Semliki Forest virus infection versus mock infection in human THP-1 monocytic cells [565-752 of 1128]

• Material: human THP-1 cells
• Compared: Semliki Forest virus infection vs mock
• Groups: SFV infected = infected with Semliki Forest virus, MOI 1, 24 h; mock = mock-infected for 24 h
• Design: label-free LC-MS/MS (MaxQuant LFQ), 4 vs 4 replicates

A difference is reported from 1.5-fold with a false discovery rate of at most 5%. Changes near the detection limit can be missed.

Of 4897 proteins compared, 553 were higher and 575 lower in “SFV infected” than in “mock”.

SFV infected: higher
{"gene": "COL1A2", "protein id": "P08123", "name": "Collagen alpha-2(I) chain", "fold change": "1.8-fold", "q": 0.009}
{"gene": "ERLEC1", "protein id": "Q96DZ1", "name": "Endoplasmic reticulum lectin 1", "fold change": "1.8-fold", "q": 0.003}
{"gene": "RAB5C", "protein id": "P51148", "name": "Ras-related protein Rab-5C", "fold change": "1.8-fold", "q": "6e-05"}
{"gene": "HADH", "protein id": "Q16836", "name": "Hydroxyacyl-coenzyme A dehydrogenase, mitochondrial", "fold change": "1.8-fold", "q": "5e-06"}
{"gene": "CS", "protein id": "O75390", "name": "Citrate synthase, mitochondrial", "fold change": "1.8-fold", "q": "5e-06"}
{"gene": "ATP5PD", "protein id": "O75947", "name": "ATP synthase peripheral stalk subunit d, mitochondrial", "fold change": "1.8-fold", "q": 0.0007}
{"gene": "MRPS26", "protein id": "Q9BYN8", "name": "Small ribosomal subunit protein mS26", "fold change": "1.8-fold", "q": 0.001}
{"gene": "RCN1", "protein id": "Q15293", "name": "Reticulocalbin-1", "fold change": "1.8-fold", "q": 0.002}
{"gene": "MRPL21", "protein id": "Q7Z2W9", "name": "Large ribosomal subunit protein bL21m", "fold change": "1.8-fold", "q": 0.01}
{"gene": "VAPA", "protein id": "Q9P0L0", "name": "Vesicle-associated membrane protein-associated protein A", "fold change": "1.8-fold", "q": "3e-06"}
{"gene": "ZNF22", "protein id": "P17026", "name": "Zinc finger protein 22", "fold change": "1.8-fold", "q": 0.002}
{"gene": "COL6A1", "protein id": "P12109", "name": "Collagen alpha-1(VI) chain", "fold change": "1.8-fold", "q": 0.001}
{"gene": "MCU", "protein id": "Q8NE86", "name": "Calcium uniporter protein, mitochondrial", "fold change": "1.8-fold", "q": 0.02}
{"gene": "FSCN1", "protein id": "Q16658", "name": "Fascin", "fold change": "1.8-fold", "q": "4e-06"}
{"gene": "MRPL20", "protein id": "Q9BYC9", "name": "Large ribosomal subunit protein bL20m", "fold change": "1.8-fold", "q": 0.0006}
{"gene": "IGFBP2", "protein id": "P18065", "name": "Insulin-like growth factor-binding protein 2", "fold change": "1.8-fold", "q": 0.004}
{"gene": "PCNP", "protein id": "Q8WW12", "name": "PEST proteolytic signal-containing nuclear protein", "fold change": "1.8-fold", "q": 0.002}
{"gene": "B4GALT5", "protein id": "O43286", "name": "Beta-1,4-galactosyltransferase 5", "fold change": "1.8-fold", "q": 0.02}
{"gene": "PEX11B", "protein id": "O96011", "name": "Peroxisomal membrane protein 11B", "fold change": "1.8-fold", "q": 0.01}
{"gene": "MRPL47", "protein id": "Q9HD33", "name": "Large ribosomal subunit protein uL29m", "fold change": "1.8-fold", "q": 0.0003}
{"gene": "EIF4A2", "protein id": "Q14240", "name": "Eukaryotic initiation factor 4A-II", "fold change": "1.8-fold", "q": 0.002}
{"gene": "GET4", "protein id": "Q7L5D6", "name": "Golgi to ER traffic protein 4 homolog", "fold change": "1.8-fold", "q": 0.002}
{"gene": "FCHSD1", "protein id": "Q86WN1", "name": "F-BAR and double SH3 domains protein 1", "fold change": "1.8-fold", "q": 0.003}
{"gene": "DTX3L", "protein id": "Q8TDB6", "name": "E3 ubiquitin-protein ligase DTX3L", "fold change": "1.8-fold", "q": 0.003}
{"gene": "MAGOHB", "protein id": "Q96A72", "name": "Protein mago nashi homolog 2", "fold change": "1.8-fold", "q": 0.0006}
{"gene": "TIMM29", "protein id": "Q9BSF4", "name": "Mitochondrial import inner membrane translocase subunit Tim29", "fold change": "1.8-fold", "q": 0.02}
{"gene": "PAN3", "protein id": "Q58A45", "name": "PAN2-PAN3 deadenylation complex subunit PAN3", "fold change": "1.8-fold", "q": 0.02}
{"gene": "UQCRC2", "protein id": "P22695", "name": "Cytochrome b-c1 complex subunit 2, mitochondrial", "fold change": "1.7-fold", "q": "6e-06"}
{"gene": "NIPSNAP1", "protein id": "Q9BPW8", "name": "Protein NipSnap homolog 1", "fold change": "1.7-fold", "q": 0.0003}
{"gene": "NCBP2", "protein id": "P52298", "name": "Nuclear cap-binding protein subunit 2", "fold change": "1.7-fold", "q": 0.003}
{"gene": "ATP5F1D", "protein id": "P30049", "name": "ATP synthase F(1) complex subunit delta, mitochondrial", "fold change": "1.7-fold", "q": "7e-05"}
{"gene": "PPA2", "protein id": "Q9H2U2", "name": "Inorganic pyrophosphatase 2, mitochondrial", "fold change": "1.7-fold", "q": "2e-05"}
{"gene": "RRS1", "protein id": "Q15050", "name": "Ribosome biogenesis regulatory protein homolog", "fold change": "1.7-fold", "q": "1e-05"}
{"gene": "NDUFB8", "protein id": "O95169", "name": "NADH dehydrogenase [ubiquinone] 1 beta subcomplex subunit 8, mitochondrial", "fold change": "1.7-fold", "q": 0.004}
{"gene": "SLC25A11", "protein id": "Q02978", "name": "Mitochondrial 2-oxoglutarate/malate carrier protein", "fold change": "1.7-fold", "q": "8e-05"}
{"gene": "KDM1B", "protein id": "Q8NB78", "name": "Lysine-specific histone demethylase 2", "fold change": "1.7-fold", "q": 0.05}
{"gene": "SAP18", "protein id": "O00422", "name": "Histone deacetylase complex subunit SAP18", "fold change": "1.7-fold", "q": 0.0001}
{"gene": "MCFD2", "protein id": "Q8NI22", "name": "Multiple coagulation factor deficiency protein 2", "fold change": "1.7-fold", "q": 0.0002}
{"gene": "ECH1", "protein id": "Q13011", "name": "Delta(3,5)-Delta(2,4)-dienoyl-CoA isomerase, mitochondrial", "fold change": "1.7-fold", "q": "1e-05"}
{"gene": "DHRS7B", "protein id": "Q6IAN0", "name": "Dehydrogenase/reductase SDR family member 7B", "fold change": "1.7-fold", "q": 0.008}
{"gene": "NDUFAF6", "protein id": "Q330K2", "name": "NADH dehydrogenase (ubiquinone) complex I, assembly factor 6", "fold change": "1.7-fold", "q": 0.008}
{"gene": "ISOC2", "protein id": "Q96AB3", "name": "Isochorismatase domain-containing protein 2", "fold change": "1.7-fold", "q": 0.001}
{"gene": "PHRF1", "protein id": "Q9P1Y6", "name": "PHD and RING finger domain-containing protein 1", "fold change": "1.7-fold", "q": 0.02}
{"gene": "GEMIN2", "protein id": "O14893", "name": "Gem-associated protein 2", "fold change": "1.7-fold", "q": 0.05}
{"gene": "CTSG", "protein id": "P08311", "name": "Cathepsin G", "fold change": "1.7-fold", "q": 0.0002}
{"gene": "H2BC21/H2BC3/H2BC17/…", "protein id": "Q16778", "name": "Histone H2B type 2-E", "fold change": "1.7-fold", "q": "4e-06"}
{"gene": "PPP1R10", "protein id": "Q96QC0", "name": "Serine/threonine-protein phosphatase 1 regulatory subunit 10", "fold change": "1.7-fold", "q": 0.02}
{"gene": "CYP20A1", "protein id": "Q6UW02", "name": "Cytochrome P450 20A1", "fold change": "1.7-fold", "q": 0.007}
{"gene": "DBT", "protein id": "P11182", "name": "Lipoamide acyltransferase component of branched-chain alpha-keto acid dehydrogenase complex, mitochondrial", "fold change": "1.7-fold", "q": 0.0004}
{"gene": "TTC3", "protein id": "P53804", "name": "E3 ubiquitin-protein ligase TTC3", "fold change": "1.7-fold", "q": 0.002}
{"gene": "RPL10A", "protein id": "P62906", "name": "Large ribosomal subunit protein uL1", "fold change": "1.7-fold", "q": "8e-05"}
{"gene": "MRPL53", "protein id": "Q96EL3", "name": "Large ribosomal subunit protein mL53", "fold change": "1.7-fold", "q": 0.007}
{"gene": "GLUD1", "protein id": "P00367", "name": "Glutamate dehydrogenase 1, mitochondrial", "fold change": "1.7-fold", "q": "3e-06"}
{"gene": "APOO", "protein id": "Q9BUR5", "name": "MICOS complex subunit MIC26", "fold change": "1.7-fold", "q": 0.02}
{"gene": "NSRP1", "protein id": "Q9H0G5", "name": "Nuclear speckle splicing regulatory protein 1", "fold change": "1.7-fold", "q": 0.03}
{"gene": "ATP5PB", "protein id": "P24539", "name": "ATP synthase peripheral stalk subunit b, mitochondrial", "fold change": "1.7-fold", "q": "2e-05"}
{"gene": "PAPSS1", "protein id": "O43252", "name": "Bifunctional 3'-phosphoadenosine 5'-phosphosulfate synthase 1", "fold change": "1.7-fold", "q": 0.004}
{"gene": "RPS26/RPS26P11", "protein id": "P62854", "name": "Small ribosomal subunit protein eS26", "fold change": "1.7-fold", "q": 0.002}
{"gene": "DHX16", "protein id": "O60231", "name": "Pre-mRNA-splicing factor ATP-dependent RNA helicase DHX16", "fold change": "1.7-fold", "q": 0.002}
{"gene": "GATM", "protein id": "P50440", "name": "Glycine amidinotransferase, mitochondrial", "fold change": "1.7-fold", "q": 0.01}
{"gene": "HMGA1", "protein id": "P17096", "name": "High mobility group protein HMG-I/HMG-Y", "fold change": "1.7-fold", "q": 0.0003}
{"gene": "MEF2C", "protein id": "Q06413", "name": "Myocyte-specific enhancer factor 2C", "fold change": "1.7-fold", "q": 0.01}
{"gene": "GLUD2", "protein id": "P49448", "name": "Glutamate dehydrogenase 2, mitochondrial", "fold change": "1.7-fold", "q": 0.04}
{"gene": "BUD31", "protein id": "P41223", "name": "Protein BUD31 homolog", "fold change": "1.7-fold", "q": 0.003}
{"gene": "SLC25A6", "protein id": "P12236", "name": "ADP/ATP translocase 3", "fold change": "1.7-fold", "q": "4e-06"}
{"gene": "STAT1", "protein id": "P42224", "name": "Signal transducer and activator of transcription 1-alpha/beta", "fold change": "1.7-fold", "q": "4e-05"}
{"gene": "RPS4Y1", "protein id": "P22090", "name": "Small ribosomal subunit protein eS4, Y isoform 1", "fold change": "1.7-fold", "q": "7e-05"}
{"gene": "KAT7", "protein id": "O95251", "name": "Histone acetyltransferase KAT7", "fold change": "1.7-fold", "q": 0.007}
{"gene": "TFAM", "protein id": "Q00059", "name": "Transcription factor A, mitochondrial", "fold change": "1.7-fold", "q": 0.0002}
{"gene": "PRPF39", "protein id": "Q86UA1", "name": "Pre-mRNA-processing factor 39", "fold change": "1.7-fold", "q": 0.003}
{"gene": "TPM2", "protein id": "P07951", "name": "Tropomyosin beta chain", "fold change": "1.7-fold", "q": 0.03}
{"gene": "CDC23", "protein id": "Q9UJX2", "name": "Cell division cycle protein 23 homolog", "fold change": "1.7-fold", "q": 0.003}
{"gene": "DLD", "protein id": "P09622", "name": "Dihydrolipoyl dehydrogenase, mitochondrial", "fold change": "1.7-fold", "q": "9e-06"}
{"gene": "ACSL3", "protein id": "O95573", "name": "Fatty acid CoA ligase Acsl3", "fold change": "1.7-fold", "q": "3e-05"}
{"gene": "CLPTM1L", "protein id": "Q96KA5", "name": "Lipid scramblase CLPTM1L", "fold change": "1.7-fold", "q": 0.01}
{"gene": "GOT2", "protein id": "P00505", "name": "Aspartate aminotransferase, mitochondrial", "fold change": "1.7-fold", "q": "1e-05"}
{"gene": "RNF213", "protein id": "Q63HN8", "name": "E3 ubiquitin-protein ligase RNF213", "fold change": "1.7-fold", "q": 0.0003}
{"gene": "HSPA9", "protein id": "P38646", "name": "Stress-70 protein, mitochondrial", "fold change": "1.7-fold", "q": "3e-05"}
{"gene": "CDC25C", "protein id": "P30307", "name": "M-phase inducer phosphatase 3", "fold change": "1.7-fold", "q": 0.02}
{"gene": "YES1", "protein id": "P07947", "name": "Tyrosine-protein kinase Yes", "fold change": "1.7-fold", "q": 0.003}
{"gene": "SLC25A4", "protein id": "P12235", "name": "ADP/ATP translocase 1", "fold change": "1.7-fold", "q": 0.02}
{"gene": "ESYT2", "protein id": "A0FGR8", "name": "Extended synaptotagmin-2", "fold change": "1.7-fold", "q": "2e-05"}
{"gene": "TUBA1C", "protein id": "Q9BQE3", "name": "Tubulin alpha-1C chain", "fold change": "1.7-fold", "q": 0.001}
{"gene": "MAP2K6", "protein id": "P52564", "name": "Dual specificity mitogen-activated protein kinase kinase 6", "fold change": "1.7-fold", "q": 0.04}
{"gene": "PLA2G4A", "protein id": "P47712", "name": "Cytosolic phospholipase A2", "fold change": "1.7-fold", "q": 0.002}
{"gene": "PCYOX1L", "protein id": "Q8NBM8", "name": "Prenylcysteine oxidase 1-like", "fold change": "1.7-fold", "q": 0.0008}
{"gene": "RABGAP1", "protein id": "Q9Y3P9", "name": "Rab GTPase-activating protein 1", "fold change": "1.7-fold", "q": 0.004}
{"gene": "SAMM50", "protein id": "Q9Y512", "name": "Sorting and assembly machinery component 50 homolog", "fold change": "1.7-fold", "q": 0.0003}
{"gene": "MANF", "protein id": "P55145", "name": "Mesencephalic astrocyte-derived neurotrophic factor", "fold change": "1.7-fold", "q": 0.0002}
{"gene": "PRKRA", "protein id": "O75569", "name": "Interferon-inducible double-stranded RNA-dependent protein kinase activator A", "fold change": "1.7-fold", "q": 0.004}
{"gene": "ADRM1", "protein id": "Q16186", "name": "Proteasomal ubiquitin receptor ADRM1", "fold change": "1.7-fold", "q": 0.003}
{"gene": "FAF2", "protein id": "Q96CS3", "name": "FAS-associated factor 2", "fold change": "1.7-fold", "q": 0.001}
{"gene": "SLC25A1", "protein id": "P53007", "name": "Tricarboxylate transport protein, mitochondrial", "fold change": "1.7-fold", "q": 0.0002}
{"gene": "UQCRC1", "protein id": "P31930", "name": "Cytochrome b-c1 complex subunit 1, mitochondrial", "fold change": "1.7-fold", "q": "3e-05"}

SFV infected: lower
{"gene": "CIAPIN1", "protein id": "Q6FI81", "description": "Anamorsin", "fold change": "1.9-fold", "q": "2e-05"}
{"gene": "ENSA", "protein id": "O43768", "description": "Alpha-endosulfine", "fold change": "1.9-fold", "q": "7e-06"}
{"gene": "LAIR1", "protein id": "Q6GTX8", "description": "Leukocyte-associated immunoglobulin-like receptor 1", "fold change": "1.9-fold", "q": 0.004}
{"gene": "AP3S1", "protein id": "Q92572", "description": "AP-3 complex subunit sigma-1", "fold change": "1.9-fold", "q": 0.002}
{"gene": "POLR2G", "protein id": "P62487", "description": "DNA-directed RNA polymerase II subunit RPB7", "fold change": "1.9-fold", "q": 0.0001}
{"gene": "EDF1", "protein id": "O60869", "description": "Endothelial differentiation-related factor 1", "fold change": "1.9-fold", "q": 0.0002}
{"gene": "ALCAM", "protein id": "Q13740", "description": "CD166 antigen", "fold change": "1.9-fold", "q": 0.003}
{"gene": "SVBP", "protein id": "Q8N300", "description": "Small vasohibin-binding protein", "fold change": "1.9-fold", "q": 0.01}
{"gene": "TMSB4X", "protein id": "P62328", "description": "Thymosin beta-4", "fold change": "1.9-fold", "q": 0.0005}
{"gene": "BAG3", "protein id": "O95817", "description": "BAG family molecular chaperone regulator 3", "fold change": "1.9-fold", "q": 0.0004}
{"gene": "UBE2C", "protein id": "O00762", "description": "Ubiquitin-conjugating enzyme E2 C", "fold change": "1.9-fold", "q": 0.0008}
{"gene": "PLK1", "protein id": "P53350", "description": "Serine/threonine-protein kinase PLK1", "fold change": "1.9-fold", "q": 0.01}
{"gene": "SARNP", "protein id": "P82979", "description": "SAP domain-containing ribonucleoprotein", "fold change": "1.9-fold", "q": "6e-05"}
{"gene": "SUGP1", "protein id": "Q8IWZ8", "description": "SURP and G-patch domain-containing protein 1", "fold change": "1.9-fold", "q": 0.03}
{"gene": "AZU1", "protein id": "P20160", "description": "Azurocidin", "fold change": "1.9-fold", "q": 0.0002}
{"gene": "KNTC1", "protein id": "P50748", "description": "Kinetochore-associated protein 1", "fold change": "1.9-fold", "q": 0.01}
{"gene": "MRPS35", "protein id": "P82673", "description": "Small ribosomal subunit protein mS35", "fold change": "1.9-fold", "q": 0.002}
{"gene": "ADPRS", "protein id": "Q9NX46", "description": "ADP-ribosylhydrolase ARH3", "fold change": "1.9-fold", "q": 0.0003}
{"gene": "CD99", "protein id": "P14209", "description": "CD99 antigen", "fold change": "1.9-fold", "q": 0.0006}
{"gene": "ERCC2", "protein id": "P18074", "description": "General transcription and DNA repair factor IIH helicase subunit XPD", "fold change": "1.9-fold", "q": 0.004}
{"gene": "COMMD9", "protein id": "Q9P000", "description": "COMM domain-containing protein 9", "fold change": "1.9-fold", "q": 0.0004}
{"gene": "GABPA", "protein id": "Q06546", "description": "GA-binding protein alpha chain", "fold change": "1.9-fold", "q": 0.003}
{"gene": "CLINT1", "protein id": "Q14677", "description": "Clathrin interactor 1", "fold change": "1.9-fold", "q": "2e-05"}
{"gene": "SAP130", "protein id": "Q9H0E3", "description": "Histone deacetylase complex subunit SAP130", "fold change": "1.9-fold", "q": 0.01}
{"gene": "CHMP4A", "protein id": "Q9BY43", "description": "Charged multivesicular body protein 4a", "fold change": "1.9-fold", "q": 0.0003}
{"gene": "MIOS", "protein id": "Q9NXC5", "description": "GATOR2 complex protein MIOS", "fold change": "1.9-fold", "q": 0.01}
{"gene": "NKTR", "protein id": "P30414", "description": "NK-tumor recognition protein", "fold change": "1.9-fold", "q": 0.02}
{"gene": "CHI3L1", "protein id": "P36222", "description": "Chitinase-3-like protein 1", "fold change": "1.9-fold", "q": "6e-05"}
{"gene": "TAF4", "protein id": "O00268", "description": "Transcription initiation factor TFIID subunit 4", "fold change": "1.9-fold", "q": 0.0008}
{"gene": "CCDC97", "protein id": "Q96F63", "description": "Coiled-coil domain-containing protein 97", "fold change": "1.9-fold", "q": 0.02}
{"gene": "MKNK1", "protein id": "Q9BUB5", "description": "MAP kinase-interacting serine/threonine-protein kinase 1", "fold change": "1.9-fold", "q": 0.03}
{"gene": "TRIM4", "protein id": "Q9C037", "description": "E3 ubiquitin-protein ligase TRIM4", "fold change": "1.8-fold", "q": 0.05}
{"gene": "CCNB2", "protein id": "O95067", "description": "G2/mitotic-specific cyclin-B2", "fold change": "1.8-fold", "q": 0.02}
{"gene": "DDX49", "protein id": "Q9Y6V7", "description": "Probable ATP-dependent RNA helicase DDX49", "fold change": "1.8-fold", "q": 0.003}
{"gene": "TRADD", "protein id": "Q15628", "description": "Tumor necrosis factor receptor type 1-associated DEATH domain protein", "fold change": "1.8-fold", "q": 0.01}
{"gene": "ADAM15", "protein id": "Q13444", "description": "Disintegrin and metalloproteinase domain-containing protein 15", "fold change": "1.8-fold", "q": 0.002}
{"gene": "SZRD1", "protein id": "Q7Z422", "description": "SUZ RNA-binding domain-containing", "fold change": "1.8-fold", "q": 0.0002}
{"gene": "NAP1L4", "protein id": "Q99733", "description": "Nucleosome assembly protein 1-like 4", "fold change": "1.8-fold", "q": "4e-05"}
{"gene": "ARB2A", "protein id": "Q8WUF8", "description": "Cotranscriptional regulator ARB2A", "fold change": "1.8-fold", "q": 0.005}
{"gene": "DOCK2", "protein id": "Q92608", "description": "Dedicator of cytokinesis protein 2", "fold change": "1.8-fold", "q": "6e-06"}
{"gene": "SCLY", "protein id": "Q96I15", "description": "Selenocysteine lyase", "fold change": "1.8-fold", "q": 0.003}
{"gene": "GSTM4", "protein id": "Q03013", "description": "Glutathione S-transferase Mu 4", "fold change": "1.8-fold", "q": 0.009}
{"gene": "MORF4L1", "protein id": "Q9UBU8", "description": "Mortality factor 4-like protein 1", "fold change": "1.8-fold", "q": 0.0003}
{"gene": "FAM136A", "protein id": "Q96C01", "description": "Protein FAM136A", "fold change": "1.8-fold", "q": 0.007}
{"gene": "SKP2", "protein id": "Q13309", "description": "S-phase kinase-associated protein 2", "fold change": "1.8-fold", "q": 0.002}
{"gene": "ZFAND1", "protein id": "Q8TCF1", "description": "AN1-type zinc finger protein 1", "fold change": "1.8-fold", "q": 0.02}
{"gene": "VPS33A", "protein id": "Q96AX1", "description": "Vacuolar protein sorting-associated protein 33A", "fold change": "1.8-fold", "q": 0.003}
{"gene": "LRRFIP1", "protein id": "Q32MZ4", "description": "Leucine-rich repeat flightless-interacting protein 1", "fold change": "1.8-fold", "q": "2e-05"}
{"gene": "RCOR3", "protein id": "Q9P2K3", "description": "REST corepressor 3", "fold change": "1.8-fold", "q": 0.04}
{"gene": "BYSL", "protein id": "Q13895", "description": "Bystin", "fold change": "1.8-fold", "q": 0.0003}
{"gene": "CSTB", "protein id": "P04080", "description": "Cystatin-B", "fold change": "1.8-fold", "q": "5e-06"}
{"gene": "ARHGAP35", "protein id": "Q9NRY4", "description": "Rho GTPase-activating protein 35", "fold change": "1.8-fold", "q": 0.002}
{"gene": "NXF1", "protein id": "Q9UBU9", "description": "Nuclear RNA export factor 1", "fold change": "1.8-fold", "q": 0.0001}
{"gene": "NSFL1C", "protein id": "Q9UNZ2", "description": "NSFL1 cofactor p47", "fold change": "1.8-fold", "q": 0.0002}
{"gene": "CLPB", "protein id": "Q9H078", "description": "Mitochondrial disaggregase", "fold change": "1.8-fold", "q": 0.0004}
{"gene": "KIF23", "protein id": "Q02241", "description": "Kinesin-like protein KIF23", "fold change": "1.8-fold", "q": 0.002}
{"gene": "NHP2", "protein id": "Q9NX24", "description": "H/ACA ribonucleoprotein complex subunit 2", "fold change": "1.8-fold", "q": 0.0007}
{"gene": "AIF1", "protein id": "P55008", "description": "Allograft inflammatory factor 1", "fold change": "1.8-fold", "q": 0.001}
{"gene": "SCPEP1", "protein id": "Q9HB40", "description": "Retinoid-inducible serine carboxypeptidase", "fold change": "1.8-fold", "q": 0.003}
{"gene": "TMOD1", "protein id": "P28289", "description": "Tropomodulin-1", "fold change": "1.8-fold", "q": 0.002}
{"gene": "TOX4", "protein id": "O94842", "description": "TOX high mobility group box family member 4", "fold change": "1.8-fold", "q": 0.009}
{"gene": "WASH6P/WASHC1/WASH4P", "protein id": "Q9NQA3", "description": "WAS protein family homolog 6", "fold change": "1.8-fold", "q": 0.003}
{"gene": "DCAF11", "protein id": "Q8TEB1", "description": "DDB1- and CUL4-associated factor 11", "fold change": "1.8-fold", "q": 0.005}
{"gene": "NBN", "protein id": "O60934", "description": "Nibrin", "fold change": "1.8-fold", "q": 0.001}
{"gene": "RPUSD2", "protein id": "Q8IZ73", "description": "Pseudouridylate synthase RPUSD2", "fold change": "1.8-fold", "q": 0.0002}
{"gene": "MAD2L2", "protein id": "Q9UI95", "description": "Mitotic spindle assembly checkpoint protein MAD2B", "fold change": "1.8-fold", "q": 0.01}
{"gene": "PRMT3", "protein id": "O60678", "description": "Protein arginine N-methyltransferase 3", "fold change": "1.8-fold", "q": 0.004}
{"gene": "SAR1B", "protein id": "Q9Y6B6", "description": "Small COPII coat GTPase SAR1B", "fold change": "1.8-fold", "q": 0.0002}
{"gene": "CCNT1", "protein id": "O60563", "description": "Cyclin-T1", "fold change": "1.8-fold", "q": 0.003}
{"gene": "NDUFA6", "protein id": "P56556", "description": "NADH dehydrogenase [ubiquinone] 1 alpha subcomplex subunit 6", "fold change": "1.8-fold", "q": 0.0004}
{"gene": "DYNC1LI2", "protein id": "O43237", "description": "Cytoplasmic dynein 1 light intermediate chain 2", "fold change": "1.8-fold", "q": 0.0003}
{"gene": "NDC80", "protein id": "O14777", "description": "Kinetochore protein NDC80 homolog", "fold change": "1.8-fold", "q": 0.0006}
{"gene": "ATAD2", "protein id": "Q6PL18", "description": "ATPase family AAA domain-containing protein 2", "fold change": "1.8-fold", "q": 0.0005}
{"gene": "UFD1", "protein id": "Q92890", "description": "Ubiquitin recognition factor in ER-associated degradation protein 1", "fold change": "1.8-fold", "q": 0.008}
{"gene": "KDM4A", "protein id": "O75164", "description": "Lysine-specific demethylase 4A", "fold change": "1.8-fold", "q": 0.0002}
{"gene": "PNKD", "protein id": "Q8N490", "description": "Probable thioesterase PNKD", "fold change": "1.8-fold", "q": 0.005}
{"gene": "THYN1", "protein id": "Q9P016", "description": "Thymocyte nuclear protein 1", "fold change": "1.8-fold", "q": 0.0009}
{"gene": "UBE2V2", "protein id": "Q15819", "description": "Ubiquitin-conjugating enzyme E2 variant 2", "fold change": "1.8-fold", "q": "3e-05"}
{"gene": "MPC2", "protein id": "O95563", "description": "Mitochondrial pyruvate carrier 2", "fold change": "1.8-fold", "q": 0.01}
{"gene": "WDR46", "protein id": "O15213", "description": "WD repeat-containing protein 46", "fold change": "1.8-fold", "q": 0.03}
{"gene": "TECR", "protein id": "Q9NZ01", "description": "Very-long-chain enoyl-CoA reductase", "fold change": "1.8-fold", "q": 0.005}
{"gene": "STAU1", "protein id": "O95793", "description": "Double-stranded RNA-binding protein Staufen homolog 1", "fold change": "1.8-fold", "q": 0.0005}
{"gene": "ASDURF", "protein id": "L0R819", "description": "ASNSD1 upstream open reading frame protein", "fold change": "1.8-fold", "q": 0.02}
{"gene": "LRRC20", "protein id": "Q8TCA0", "description": "Leucine-rich repeat-containing protein 20", "fold change": "1.8-fold", "q": 0.003}
{"gene": "MEF2D", "protein id": "Q14814", "description": "Myocyte-specific enhancer factor 2D", "fold change": "1.7-fold", "q": 0.0001}
{"gene": "MIF4GD", "protein id": "A9UHW6", "description": "MIF4G domain-containing protein", "fold change": "1.7-fold", "q": 0.05}
{"gene": "PRKACB", "protein id": "P22694", "description": "cAMP-dependent protein kinase catalytic subunit beta", "fold change": "1.7-fold", "q": 0.003}
{"gene": "ATG16L1", "protein id": "Q676U5", "description": "Autophagy-related protein 16-1", "fold change": "1.7-fold", "q": 0.01}
{"gene": "CTNNB1", "protein id": "P35222", "description": "Catenin beta-1", "fold change": "1.7-fold", "q": 0.03}
{"gene": "IFT27", "protein id": "Q9BW83", "description": "Intraflagellar transport protein 27 homolog", "fold change": "1.7-fold", "q": 0.001}
{"gene": "AURKB", "protein id": "Q96GD4", "description": "Aurora kinase B", "fold change": "1.7-fold", "q": 0.01}
{"gene": "DNAAF10", "protein id": "Q96MX6", "description": "Dynein axonemal assembly factor 10", "fold change": "1.7-fold", "q": 0.003}
{"gene": "GPATCH11", "protein id": "Q8N954", "description": "G patch domain-containing protein 11", "fold change": "1.7-fold", "q": 0.006}
{"gene": "DDX52", "protein id": "Q9Y2R4", "description": "Probable ATP-dependent RNA helicase DDX52", "fold change": "1.7-fold", "q": 0.02}